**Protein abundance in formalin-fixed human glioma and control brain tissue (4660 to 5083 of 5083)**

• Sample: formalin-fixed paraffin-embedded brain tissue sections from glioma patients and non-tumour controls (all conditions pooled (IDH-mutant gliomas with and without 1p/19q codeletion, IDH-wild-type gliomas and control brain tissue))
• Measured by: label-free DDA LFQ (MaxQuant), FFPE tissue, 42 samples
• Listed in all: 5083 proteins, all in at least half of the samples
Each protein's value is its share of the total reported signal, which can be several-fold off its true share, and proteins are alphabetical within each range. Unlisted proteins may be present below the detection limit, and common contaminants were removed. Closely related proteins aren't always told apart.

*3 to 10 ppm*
Phospholipid-transporting ATPase ABCA3 (ABCA3) [Q99758]; ATP-dependent translocase ABCB1 (ABCB1) [P08183]; ATP-binding cassette sub-family B member 10, mitochondrial (ABCB10) [Q9NRK6]; ATP-binding cassette sub-family D member 1 (ABCD1) [P33897]; ABI gene family member 3 (ABI3) [Q9P2A4]; Acyl-CoA-binding domain-containing protein 6 (ACBD6) [Q9BR61]; Actin-like protein 6B (ACTL6B) [O94805]; Adenylate cyclase type 9 (ADCY9) [O60503]; ATPase family gene 2 protein homolog A (AFG2A) [Q8NB90]; Cytosolic carboxypeptidase 1 (AGTPBP1) [Q9UPW5]; A-kinase anchor protein 10, mitochondrial (AKAP10) [O43572]; A-kinase anchor protein 8 (AKAP8) [O43823]; RAC-beta serine/threonine-protein kinase (AKT2) [P31751]; Chitobiosyldiphosphodolichol beta-mannosyltransferase (ALG1) [Q9BT22].
GDP-Man:Man(3)GlcNAc(2)-PP-Dol alpha-1,2-mannosyltransferase (ALG11) [Q2TAA5]; Ankyrin repeat and SAM domain-containing protein 1A (ANKS1A) [Q92625]; Amine oxidase [copper-containing] 3 (AOC3) [Q16853]; Apolipoprotein L1 (APOL1) [O14791]; ADP-ribosylation factor GTPase-activating protein 3 (ARFGAP3) [Q9NP61]; Rho guanine nucleotide exchange factor 9 (ARHGEF9) [O43307]; AT-rich interactive domain-containing protein 1A (ARID1A) [O14497]; Armadillo repeat-containing protein 6 (ARMC6) [Q6NXE6]; Armadillo repeat-containing X-linked protein 1 (ARMCX1) [Q9P291]; Armadillo repeat-containing X-linked protein 2 (ARMCX2) [Q7L311]; Arylsulfatase B (ARSB) [P15848]; Arsenite methyltransferase (AS3MT) [Q9HBK9]; Arf-GAP with SH3 domain, ANK repeat and PH domain-containing protein 3 (ASAP3) [Q8TDY4]; Astrotactin-2 (ASTN2) [O75129].
Autophagy-related protein 2 homolog A (ATG2A) [Q2TAZ0]; Beta-1,3-glucosyltransferase (B3GLCT) [Q6Y288]; BAG family molecular chaperone regulator 1 (BAG1) [Q99933]; BAG family molecular chaperone regulator 2 (BAG2) [O95816]; Protein PTHB1 (BBS9) [Q3SYG4]; BRCA2 and CDKN1A-interacting protein (BCCIP) [Q9P287]; Bcl-2-like protein 1 (BCL2L1) [Q07817]; Dual E2 ubiquitin-conjugating enzyme/E3 ubiquitin-protein ligase BIRC6 (BIRC6) [Q9NR09]; BolA-like protein 1 (BOLA1) [Q9Y3E2]; Bone marrow stromal antigen 2 (BST2) [Q10589]; Protein Njmu-R1 (C17orf75) [Q9HAS0]; Complement C1q tumor necrosis factor-related protein 5 (C1QTNF5) [Q9BXJ0]; Complement component C8 alpha chain (C8A) [P07357]; Complement component C8 beta chain (C8B) [P07358].
Complement component C8 gamma chain (C8G) [P07360]; Coiled-coil domain-containing protein 50 (CCDC50) [Q8IVM0]; CD2-associated protein (CD2AP) [Q9Y5K6]; CD63 antigen (CD63) [P08962]; Cell division cycle protein 23 homolog (CDC23) [Q9UJX2]; Cyclin-dependent kinase 17 (CDK17) [Q00537]; Cyclin-dependent kinase 9 (CDK9) [P50750]; Centrosomal protein of 164 kDa (CEP164) [Q9UPV0]; Ceramide transfer protein (CERT1) [Q9Y5P4]; H(+)/Cl(-) exchange transporter 7 (CLCN7) [P51798]; Calponin-1 (CNN1) [P51911]; Contactin-4 (CNTN4) [Q8IWV2]; Cytochrome c oxidase assembly factor 4 homolog, mitochondrial (COA4) [Q9NYJ1]; Conserved oligomeric Golgi complex subunit 1 (COG1) [Q8WTW3].
Conserved oligomeric Golgi complex subunit 2 (COG2) [Q14746]; Conserved oligomeric Golgi complex subunit 3 (COG3) [Q96JB2]; Cyclic AMP-responsive element-binding protein 1 (CREB1/ATF1/CREM) [P16220]; Peroxisomal carnitine O-octanoyltransferase (CROT) [Q9UKG9]; Homeobox protein cut-like 1 (CUX1) [P39880]; DDB1- and CUL4-associated factor 1 (DCAF1) [Q9Y4B6]; mRNA-decapping enzyme 1A (DCP1A) [Q9NPI6]; Deoxycytidylate deaminase (DCTD) [P32321]; Probable ATP-dependent RNA helicase DDX27 (DDX27) [Q96GQ7]; Probable ATP-dependent RNA helicase DDX47 (DDX47) [Q9H0S4]; Dedicator of cytokinesis protein 2 (DOCK2) [Q92608]; Dual specificity tyrosine-phosphorylation-regulated kinase 1A (DYRK1A) [Q13627]; Evolutionarily conserved signaling intermediate in Toll pathway, mitochondrial (ECSIT) [Q9BQ95]; ELMO domain-containing protein 2 (ELMOD2) [Q8IZ81].
Ephrin type-B receptor 6 (EPHB6) [O15197]; Exosome complex component RRP4 (EXOSC2) [Q13868]; Protein NOXP20 (FAM114A1) [Q8IWE2]; Protein FAM50A (FAM50A) [Q14320]; F-box only protein 6 (FBXO6) [Q9NRD1]; Fermitin family homolog 1 (FERMT1) [Q9BQL6]; Fasciculation and elongation protein zeta-1 (FEZ1) [Q99689]; Polyphosphoinositide phosphatase (FIG4) [Q92562]; FERM domain-containing protein 4A (FRMD4A) [Q9P2Q2]; FYVE and coiled-coil domain-containing protein 1 (FYCO1) [Q9BQS8]; UAP56-interacting factor (FYTTD1) [Q96QD9]; Glutamyl-tRNA(Gln) amidotransferase subunit B, mitochondrial (GATB) [O75879]; Non-lysosomal glucosylceramidase (GBA2) [Q9HCG7]; Ribosome-releasing factor 2, mitochondrial (GFM2) [Q969S9].
Glutathione hydrolase 1 proenzyme (GGT1/GGT2P/GGT3P) [P19440]; GTPase IMAP family member 1 (GIMAP1) [Q8WWP7]; Bifunctional UDP-N-acetylglucosamine 2-epimerase/N-acetylmannosamine kinase (GNE) [Q9Y223]; Guanine nucleotide-binding protein-like 3 (GNL3) [Q9BVP2]; Platelet glycoprotein Ib beta chain (GP1BB) [P13224]; Alanine aminotransferase 1 (GPT) [P24298]; GRAM domain-containing protein 4 (GRAMD4) [Q6IC98]; Glutamate receptor ionotropic, kainate 2 (GRIK2) [Q13002]; Eukaryotic peptide chain release factor GTP-binding subunit ERF3B (GSPT2) [Q8IYD1]; Glutathione S-transferase Mu 4 (GSTM4) [Q03013]; General transcription factor 3C polypeptide 1 (GTF3C1) [Q12789]; Histone H2B type 1-K (H2BC12/H2BC12L) [O60814]; Histone acetyltransferase type B catalytic subunit (HAT1) [O14929]; HEAT repeat-containing protein 1 (HEATR1) [Q9H583].
HEAT repeat-containing protein 5B (HEATR5B) [Q9P2D3]; E3 ubiquitin-protein ligase HECW1 (HECW1) [Q76N89]; Protein HGH1 homolog (HGH1) [Q9BTY7]; Homer protein homolog 3 (HOMER3) [Q9NSC5]; Interferon regulatory factor 2-binding protein 1 (IRF2BP1) [Q8IU81]; Integrin alpha-3 (ITGA3) [P26006]; Integrin alpha-X (ITGAX) [P20702]; Inositol 1,4,5-trisphosphate-gated calcium channel ITPR3 (ITPR3) [Q14573]; Intersectin-2 (ITSN2) [Q9NZM3]; Protein IWS1 homolog (IWS1) [Q96ST2]; A-type voltage-gated potassium channel KCND3 (KCND3) [Q9UK17]; Kinesin-like protein KIF21B (KIF21B) [O75037]; Importin subunit alpha-1 (KPNA2) [P52292]; EKC/KEOPS complex subunit LAGE3 (LAGE3) [Q14657].
LIM domain kinase 1 (LIMK1) [P53667]; Lipase maturation factor 1 (LMF1) [Q96S06]; Serine/threonine-protein kinase LMTK3 (LMTK3) [Q96Q04]; Lysophosphatidic acid receptor 1 (LPAR1) [Q92633]; Lysophospholipid acyltransferase LPCAT4 (LPCAT4) [Q643R3]; Lipoprotein lipase (LPL) [P06858]; Leucine-rich alpha-2-glycoprotein (LRG1) [P02750]; Low-density lipoprotein receptor-related protein 4 (LRP4) [O75096]; Volume-regulated anion channel subunit LRRC8D (LRRC8D) [Q7L1W4]; Leucine-rich repeat transmembrane neuronal protein 4 (LRRTM4) [Q86VH4]; U6 snRNA-associated Sm-like protein LSm5 (LSM5) [Q9Y4Y9]; Dual specificity mitogen-activated protein kinase kinase 7 (MAP2K7) [O14733]; Mitogen-activated protein kinase kinase kinase 7 (MAP3K7) [O43318]; Mitogen-activated protein kinase 9 (MAPK9) [P45984].
MAP/microtubule affinity-regulating kinase 4 (MARK4) [Q96L34]; Methionine--tRNA ligase, mitochondrial (MARS2) [Q96GW9]; Matrilin-2 (MATN2) [O00339]; Membrane-bound glycerophospholipid O-acyltransferase 2 (MBOAT2) [Q6ZWT7]; Mediator of RNA polymerase II transcription subunit 14 (MED14) [O60244]; eEF1A lysine and N-terminal methyltransferase (METTL13) [Q8N6R0]; N(6)-adenosine-methyltransferase catalytic subunit METTL3 (METTL3) [Q86U44]; Major facilitator superfamily domain-containing protein 6 (MFSD6) [Q6ZSS7]; Melanoma inhibitory activity protein 2 (MIA2) [Q96PC5]; Calcium uptake protein 1, mitochondrial (MICU1) [Q9BPX6]; Calcium uptake protein 3, mitochondrial (MICU3) [Q86XE3]; Protein AF1q (MLLT11) [Q13015]; Target of rapamycin complex subunit LST8 (MLST8) [Q9BVC4]; Matrix metalloproteinase-9 (MMP9) [P14780].
DNA-3-methyladenine glycosylase (MPG) [P29372]; Large ribosomal subunit protein uL2m (MRPL2) [Q5T653]; Large ribosomal subunit protein bL20m (MRPL20) [Q9BYC9]; Large ribosomal subunit protein mL41 (MRPL41) [Q8IXM3]; Large ribosomal subunit protein mL53 (MRPL53) [Q96EL3]; Large ribosomal subunit protein mL62 (MRPL58) [Q14197]; Small ribosomal subunit protein uS11m (MRPS11) [P82912]; mRNA turnover protein 4 homolog (MRTO4) [Q9UKD2]; Mitochondrial transcription rescue factor 1 (MTRES1) [Q9P0P8]; Myeloid differentiation primary response protein MyD88 (MYD88) [Q99836]; Myosin regulatory light polypeptide 9 (MYL9) [P24844]; N-alpha-acetyltransferase 35, NatC auxiliary subunit (NAA35) [Q5VZE5]; Nucleosome assembly protein 1-like 5 (NAP1L5) [Q96NT1]; Probable N-acetyltransferase 14 (NAT14) [Q8WUY8].
Nuclear cap-binding protein subunit 2 (NCBP2) [P52298]; MKI67 FHA domain-interacting nucleolar phosphoprotein (NIFK) [Q9BYG3]; NF-kappa-B inhibitor-interacting Ras-like protein 1 (NKIRAS1) [Q9NYS0]; Neuroligin-1 (NLGN1) [Q8N2Q7]; Neurogenic locus notch homolog protein 1 (NOTCH1) [P46531]; Nurim (NRM) [Q8IXM6]; 5'-nucleotidase domain-containing protein 2 (NT5DC2) [Q9H857]; Nucleobindin-2 (NUCB2) [P80303]; Oxidized purine nucleoside triphosphate hydrolase (NUDT1) [P36639]; FMR1-interacting protein NUFIP2 (NUFIP2) [Q7Z417]; Nucleoporin Nup37 (NUP37) [Q8NFH4]; OCIA domain-containing protein 2 (OCIAD2) [Q56VL3]; 3-oxoacyl-[acyl-carrier-protein] synthase, mitochondrial (OXSM) [Q9NWU1]; Pericentriolar material 1 protein (PCM1) [Q15154].
Protein RRP5 homolog (PDCD11) [Q14690]; Platelet-derived growth factor receptor alpha (PDGFRA) [P16234]; GPI ethanolamine phosphate transferase 3, catalytic subunit (PIGO) [Q8TEQ8]; Phosphatidylserine decarboxylase proenzyme, mitochondrial (PISD) [Q9UG56]; cAMP-dependent protein kinase inhibitor alpha (PKIA) [P61925]; Cytosolic phospholipase A2 (PLA2G4A) [P47712]; Pleckstrin (PLEK) [P08567]; Plexin-D1 (PLXND1) [Q9Y4D7]; Periostin (POSTN) [Q15063]; Inositol hexakisphosphate and diphosphoinositol-pentakisphosphate kinase 2 (PPIP5K2) [O43314]; Protein phosphatase 1 regulatory subunit 3F (PPP1R3F) [Q6ZSY5]; Serine/threonine-protein phosphatase 2A 55 kDa regulatory subunit B beta isoform (PPP2R2B) [Q00005]; Serine/threonine-protein phosphatase 4 regulatory subunit 2 (PPP4R2) [Q9NY27]; 5'-AMP-activated protein kinase catalytic subunit alpha-2 (PRKAA2) [P54646].
Protein kinase C iota type (PRKCI) [P41743]; Serine/threonine-protein kinase D1 (PRKD1) [Q15139]; Myeloblastin (PRTN3) [P24158]; PSME3-interacting protein (PSME3IP1) [Q9GZU8]; Receptor-type tyrosine-protein phosphatase kappa (PTPRK) [Q15262]; Transcriptional regulator QRICH1 (QRICH1) [Q2TAL8]; Glutamyl-tRNA(Gln) amidotransferase subunit A, mitochondrial (QRSL1) [Q9H0R6]; Ras-related protein Rab-28 (RAB28) [P51157]; Ras-related protein Rab-32 (RAB32) [Q13637]; Splicing factor 45 (RBM17) [Q96I25]; Replication factor C subunit 2 (RFC2) [P35250]; Replication factor C subunit 4 (RFC4) [P35249]; MHC class II regulatory factor RFX1 (RFX1) [P22670]; Rapamycin-insensitive companion of mTOR (RICTOR) [Q6R327].
E3 ubiquitin-protein ligase BRE1A (RNF20) [Q5VTR2]; Roundabout guidance receptor 2 (ROBO2) [R4GMM8]; RNA polymerase II-associated protein 3 (RPAP3) [Q9H6T3]; Ribosomal protein uL30-like (RPL7L1) [Q6DKI1]; Regulation of nuclear pre-mRNA domain-containing protein 2 (RPRD2) [Q5VT52]; NAD(P)H oxidoreductase RTN4IP1, mitochondrial (RTN4IP1) [Q8WWV3]; Thialysine N-epsilon-acetyltransferase (SAT2) [Q96F10]; Syndecan-4 (SDC4) [P31431]; Succinate dehydrogenase assembly factor 4, mitochondrial (SDHAF4) [Q5VUM1]; Signal peptidase complex catalytic subunit SEC11C (SEC11C) [Q9BY50]; Protein SERAC1 (SERAC1) [Q96JX3]; Corticosteroid-binding globulin (SERPINA6) [P08185]; Histone-lysine N-methyltransferase SETDB1 (SETDB1) [Q15047]; Mitochondrial glutathione transporter SLC25A40 (SLC25A40) [Q8TBP6].
Solute carrier family 35 member E1 (SLC35E1) [Q96K37]; Sodium bicarbonate cotransporter 3 (SLC4A7) [Q9Y6M7]; Electroneutral sodium bicarbonate exchanger 1 (SLC4A8) [Q2Y0W8]; High affinity cationic amino acid transporter 1 (SLC7A1) [P30825]; SLIT and NTRK-like protein 2 (SLITRK2) [Q9H156]; Mothers against decapentaplegic homolog 1 (SMAD1) [Q15797]; SWI/SNF-related matrix-associated actin-dependent regulator of chromatin subfamily A member 1 (SMARCA1) [P28370]; SWI/SNF-related matrix-associated actin-dependent regulator of chromatin subfamily D member 2 (SMARCD2) [Q92925]; Sorting nexin-24 (SNX24) [Q9Y343]; Son of sevenless homolog 1 (SOS1) [Q07889]; Sperm-associated antigen 7 (SPAG7) [O75391]; SPRY domain-containing protein 7 (SPRYD7) [Q5W111]; SLIT-ROBO Rho GTPase-activating protein 1 (SRGAP1) [Q7Z6B7]; Signal recognition particle 19 kDa protein (SRP19) [P09132].
Serine/arginine repetitive matrix protein 1 (SRRM1) [Q8IYB3]; Protein phosphatase Slingshot homolog 3 (SSH3) [Q8TE77]; Double-stranded RNA-binding protein Staufen homolog 2 (STAU2) [Q9NUL3]; Syntaxin-2 (STX2) [P32856]; Sulfotransferase 1A3 (SULT1A3/SULT1A4) [P0DMM9]; TBC1 domain family member 1 (TBC1D1) [Q86TI0]; TBC1 domain family member 4 (TBC1D4) [O60343]; Transcription elongation factor A protein-like 6 (TCEAL6) [Q6IPX3]; Testis-expressed protein 264 (TEX264) [Q9Y6I9]; THO complex subunit 1 (THOC1) [Q96FV9]; Cytotoxic granule associated RNA binding protein TIA1 (TIA1) [P31483]; Rho guanine nucleotide exchange factor TIAM2 (TIAM2) [Q8IVF5]; Mitochondrial import inner membrane translocase subunit Tim23 (TIMM23/TIMM23B) [O14925]; Transmembrane protein 222 (TMEM222) [Q9H0R3].
DGAT1/2-independent enzyme synthesizing storage lipids (TMEM68) [Q96MH6]; Mitochondrial import receptor subunit TOM6 homolog (TOMM6) [Q96B49]; Tumor protein p53-inducible protein 11 (TP53I11) [O14683]; EKC/KEOPS complex subunit TPRKB (TPRKB) [Q9Y3C4]; TNF receptor-associated factor 6 (TRAF6) [Q9Y4K3]; Tripartite motif-containing protein 46 (TRIM46) [Q7Z4K8]; Cdc42-interacting protein 4 (TRIP10) [Q15642]; Thyroid receptor-interacting protein 6 (TRIP6) [Q15654]; Tetraspanin-15 (TSPAN15) [O95858]; Tetraspanin-7 (TSPAN7) [P41732]; Tetratricopeptide repeat protein 38 (TTC38) [Q5R3I4]; UV radiation resistance-associated gene protein (UVRAG) [Q9P2Y5]; Vang-like protein 2 (VANGL2) [Q9ULK5]; Vacuolar protein sorting-associated protein 37B (VPS37B) [Q9H9H4].
Vacuolar protein sorting-associated protein 37C (VPS37C) [A5D8V6]; DNA repair protein complementing XP-C cells (XPC) [Q01831]; DNA repair protein XRCC1 (XRCC1) [P18887]; Zinc finger C3HC-type protein 1 (ZC3HC1) [Q86WB0]; Zinc finger FYVE domain-containing protein 1 (ZFYVE1) [Q9HBF4]; Abscission/NoCut checkpoint regulator (ZFYVE19) [Q96K21]; Zinc finger protein 22 (ZNF22) [P17026].

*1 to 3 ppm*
Broad substrate specificity ATP-binding cassette transporter ABCG2 (ABCG2) [Q9UNQ0]; Angiotensin-converting enzyme (ACE) [P12821]; Adenylosuccinate synthetase isozyme 1 (ADSS1) [Q8N142]; Alpha-hemoglobin-stabilizing protein (AHSP) [Q9NZD4]; A-kinase anchor protein 13 (AKAP13) [Q12802]; Aminomethyltransferase, mitochondrial (AMT) [P48728]; Anaphase-promoting complex subunit 1 (ANAPC1) [Q9H1A4]; Ankyrin repeat and KH domain-containing protein 1 (ANKHD1) [Q8IWZ3]; Ankyrin repeat and IBR domain-containing protein 1 (ANKIB1) [Q9P2G1]; Rho GTPase-activating protein 45 (ARHGAP45) [Q92619].
Rho guanine nucleotide exchange factor 10 (ARHGEF10) [O15013]; Arf-GAP with SH3 domain, ANK repeat and PH domain-containing protein 2 (ASAP2) [O43150]; Activating signal cointegrator 1 complex subunit 2 (ASCC2) [Q9H1I8]; Autophagy-related protein 13 (ATG13) [O75143]; Branched-chain-amino-acid aminotransferase, mitochondrial (BCAT2) [O15382]; BET1 homolog (BET1) [O15155]; Baculoviral IAP repeat-containing protein 2 (BIRC2) [Q13490]; Bone morphogenetic protein receptor type-2 (BMPR2) [Q13873]; ADP-ribosyl cyclase/cyclic ADP-ribose hydrolase 2 (BST1) [Q10588]; Butyrophilin subfamily 2 member A1 (BTN2A1) [Q7KYR7].
Bystin (BYSL) [Q13895]; Complement component C7 (C7) [P10643]; Caspase recruitment domain-containing protein 19 (CARD19) [Q96LW7]; Caveolin-2 (CAV2) [P51636]; Coiled-coil domain-containing protein 25 (CCDC25) [Q86WR0]; Cyclin-K (CCNK) [O75909]; Ubiquitin-conjugating enzyme E2 R1 (CDC34) [P49427]; Choline/ethanolaminephosphotransferase 1 (CEPT1) [Q9Y6K0]; Rab proteins geranylgeranyltransferase component A 1 (CHM) [P24386]; Probable cytosolic iron-sulfur protein assembly protein CIAO1 (CIAO1) [O76071].
Chloride intracellular channel protein 6 (CLIC6) [Q96NY7]; Clavesin-1 (CLVS1) [Q8IUQ0]; CCR4-NOT transcription complex subunit 10 (CNOT10) [Q9H9A5]; Contactin-3 (CNTN3) [Q9P232]; Catechol O-methyltransferase domain-containing protein 1 (COMTD1) [Q86VU5]; Carboxypeptidase B2 (CPB2) [Q96IY4]; Death domain-containing protein CRADD (CRADD) [P78560]; CREB-binding protein (CREBBP) [Q92793]; Protein CREG1 (CREG1) [O75629]; Cleavage stimulation factor subunit 2 tau variant (CSTF2T) [Q9H0L4].
CTTNBP2 N-terminal-like protein (CTTNBP2NL) [Q9P2B4]; Death-associated protein 1 (DAP) [P51397]; Decorin (DCN) [P07585]; DIS3-like exonuclease 2 (DIS3L2) [Q8IYB7]; DnaJ homolog subfamily B member 12 (DNAJB12) [Q9NXW2]; Protein DOP1B (DOP1B) [Q9Y3R5]; Segment polarity protein dishevelled homolog DVL-3 (DVL3) [Q92997]; Extracellular matrix protein 1 (ECM1) [Q16610]; Eukaryotic translation initiation factor 4E type 2 (EIF4E2) [O60573]; Elongator complex protein 5 (ELP5) [Q8TE02].
Elongator complex protein 6 (ELP6) [Q0PNE2]; Epoxide hydrolase 4 (EPHX4) [Q8IUS5]; Exocyst complex component 6 (EXOC6) [Q8TAG9]; Protein FAM8A1 (FAM8A1) [Q9UBU6]; Fibulin-2 (FBLN2) [P98095]; Fructose-1,6-bisphosphatase 1 (FBP1) [P09467]; IgG receptor FcRn large subunit p51 (FCGRT) [P55899]; FYVE, RhoGEF and PH domain-containing protein 4 (FGD4) [Q96M96]; Tissue alpha-L-fucosidase (FUCA1) [P04066]; Gem-associated protein 4 (GEMIN4) [P57678].
General transcription factor 3C polypeptide 2 (GTF3C2) [Q8WUA4]; General transcription factor 3C polypeptide 3 (GTF3C3) [Q9Y5Q9]; Methyltransferase HEMK2 (HEMK2) [Q9Y5N5]; High mobility group protein 20A (HMG20A) [Q9NP66]; High mobility group nucleosome-binding domain-containing protein 3 (HMGN3) [Q15651]; Heat shock 70 kDa protein 14 (HSPA14) [Q0VDF9]; Gamma-interferon-inducible lysosomal thiol reductase (IFI30) [P13284]; Protein turtle homolog B (IGSF9B) [Q9UPX0]; Integrin alpha-5 (ITGA5) [P08648]; Inter-alpha-trypsin inhibitor heavy chain H3 (ITIH3) [Q06033].
Potassium voltage-gated channel subfamily A member 6 (KCNA6) [P17658]; Uncharacterized protein KIAA1143 (KIAA1143) [Q96AT1]; Kinase non-catalytic C-lobe domain-containing protein 1 (KNDC1) [Q76NI1]; Keratin, type I cytoskeletal 18 (KRT18) [P05783]; Keratin, type II cytoskeletal 8 (KRT8) [P05787]; La-related protein 4B (LARP4B) [Q92615]; Lipopolysaccharide-binding protein (LBP) [P18428]; Galectin-8 (LGALS8) [O00214]; Volume-regulated anion channel subunit LRRC8B (LRRC8B) [Q6P9F7]; LYR motif-containing protein 9 (LYRM9) [A8MSI8].
Melanoma-associated antigen D1 (MAGED1) [Q9Y5V3]; C-Jun-amino-terminal kinase-interacting protein 1 (MAPK8IP1) [Q9UQF2]; Malonyl-CoA-acyl carrier protein transacylase, mitochondrial (MCAT) [Q8IVS2]; E3 ubiquitin-protein ligase MGRN1 (MGRN1) [O60291]; Molybdenum cofactor biosynthesis protein 1 (MOCS1) [Q9NZB8]; Large ribosomal subunit protein uL18m (MRPL18) [Q9H0U6]; Large ribosomal subunit protein uL30m (MRPL30) [Q8TCC3]; Small ribosomal subunit protein mS40 (MRPS18B) [Q9Y676]; Magnesium transporter NIPA1 (NIPA1) [Q7RTP0]; Nicotinamide/nicotinic acid mononucleotide adenylyltransferase 3 (NMNAT3) [Q96T66].
Nuclear receptor 2C2-associated protein (NR2C2AP) [Q86WQ0]; Cytosolic 5'-nucleotidase 3A (NT5C3A) [Q9H0P0]; Serine/threonine-protein kinase PAK 4 (PAK4) [O96013]; Protein mono-ADP-ribosyltransferase PARP14 (PARP14) [Q460N5]; Gamma-parvin (PARVG) [Q9HBI0]; Protein polybromo-1 (PBRM1) [Q86U86]; Peroxisomal membrane protein PEX16 (PEX16) [Q9Y5Y5]; PH-interacting protein (PHIP) [Q8WWQ0]; Procollagen-lysine,2-oxoglutarate 5-dioxygenase 2 (PLOD2) [O00469]; Plexin-A3 (PLXNA3) [P51805].
Bifunctional polynucleotide phosphatase/kinase (PNKP) [Q96T60]; Paraneoplastic antigen-like protein 8B (PNMA8B) [Q9ULN7]; Protein O-glucosyltransferase 3 (POGLUT3) [Q7Z4H8]; DNA-directed RNA polymerase II subunit RPB7 (POLR2G) [P62487]; DNA-directed RNA polymerase, mitochondrial (POLRMT) [O00411]; Liprin-beta-2 (PPFIBP2) [Q8ND30]; Protein phosphatase Mn(2+)-dependent 1K (PPM1K) [Q8N3J5]; Mitochondrial ribonuclease P catalytic subunit (PRORP) [O15091]; Pre-mRNA-splicing factor 38B (PRPF38B) [Q5VTL8]; Polypyrimidine tract-binding protein 3 (PTBP3) [O95758].
N-acetyltaurine hydrolase (PTER) [Q96BW5]; Pseudouridylate synthase 1 homolog (PUS1) [Q9Y606]; Periodic tryptophan protein 1 homolog (PWP1) [Q13610]; Ras-related protein Rab-30 (RAB30) [Q15771]; RAF proto-oncogene serine/threonine-protein kinase (RAF1) [P04049]; Ras GTPase-activating protein 2 (RASA2) [Q15283]; Retinoblastoma-binding protein 5 (RBBP5) [Q15291]; RNA-binding protein 28 (RBM28) [Q9NW13]; CapZ-interacting protein (RCSD1) [Q6JBY9]; Regulator of G-protein signaling 14 (RGS14) [O43566].
Regulator of G-protein signaling 20 (RGS20) [O76081]; Rho-related GTP-binding protein RhoN (RND2) [P52198]; E3 ubiquitin-protein ligase RNF25 (RNF25) [Q96BH1]; Ribosomal protein uL24-like (RPL26L1) [Q9UNX3]; Ribonuclease P protein subunit p30 (RPP30) [P78346]; Sal-like protein 2 (SALL2) [Q9Y467]; Protein transport protein Sec61 subunit gamma (SEC61G) [P60059]; Shiftless antiviral inhibitor of ribosomal frameshifting protein (SHFL) [Q9NUL5]; Guanine nucleotide exchange protein SMCR8 (SMCR8) [Q8TEV9]; Single-strand selective monofunctional uracil DNA glycosylase (SMUG1) [Q53HV7].
Sorting nexin-14 (SNX14) [Q9Y5W7]; Sterol O-acyltransferase 1 (SOAT1) [P35610]; Spermatogenesis-associated protein 2 (SPATA2) [Q9UM82]; Protein spinster homolog 1 (SPNS1) [Q9H2V7]; Steroid receptor RNA activator 1 (SRA1) [Q9HD15]; Serine/threonine-protein kinase 11-interacting protein (STK11IP) [Q8N1F8]; Sushi domain-containing protein 5 (SUSD5) [O60279]; Telomeric repeat-binding factor 2 (TERF2) [Q15554]; Transmembrane and coiled-coil domain protein 3 (TMCC3) [Q9ULS5]; Transmembrane protein with metallophosphoesterase domain (TMPPE) [Q6ZT21].
Mitochondrial import receptor subunit TOM7 homolog (TOMM7) [Q9P0U1]; Tumor necrosis factor receptor type 1-associated DEATH domain protein (TRADD) [Q15628]; Tripartite motif-containing protein 26 (TRIM26) [Q12899]; TSC22 domain family protein 2 (TSC22D2) [O75157]; Tetratricopeptide repeat protein 39C (TTC39C) [Q8N584]; Ubiquitin-like modifier-activating enzyme 7 (UBA7) [P41226]; Regulator of nonsense transcripts 3B (UPF3B) [Q9BZI7]; Ubiquitin carboxyl-terminal hydrolase 4 (USP4) [Q13107]; Proto-oncogene vav (VAV1) [P15498]; Vascular cell adhesion protein 1 (VCAM1) [P19320].
Vacuolar protein sorting-associated protein 37A (VPS37A) [Q8NEZ2]; V-set and immunoglobulin domain-containing protein 4 (VSIG4) [Q9Y279]; WD repeat-containing protein 3 (WDR3) [Q9UNX4]; Protein YIF1B (YIF1B) [Q5BJH7]; Transcriptional repressor protein YY1 (YY1/YY2) [P25490]; Zinc finger CCCH domain-containing protein 11A (ZC3H11A) [O75152]; Zinc finger CCCH domain-containing protein 15 (ZC3H15) [Q8WU90].

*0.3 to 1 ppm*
Insulin-like growth factor-binding protein complex acid labile subunit (IGFALS) [P35858]; Plastin-1 (PLS1) [Q14651]; Periplakin (PPL) [O60437]; Pentraxin-related protein PTX3 (PTX3) [P26022]; Sulfhydryl oxidase 1 (QSOX1) [O00391]; 2-5A-dependent ribonuclease (RNASEL) [Q05823].

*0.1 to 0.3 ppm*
Keratin, type I cytoskeletal 19 (KRT19) [P08727]; Keratin, type II cytoskeletal 7 (KRT7) [P08729].